Sus scrofa EFNB2 Ephrin B2

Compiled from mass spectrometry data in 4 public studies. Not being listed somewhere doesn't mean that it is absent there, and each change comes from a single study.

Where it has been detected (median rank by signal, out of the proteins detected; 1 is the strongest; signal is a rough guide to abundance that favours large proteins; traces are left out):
lung — #2200 of 6100 (1 study)
lung — #1700 of 2800 (2 studies, 110 to 3200)
granulosa cells — #2000 of 3100 (1 study)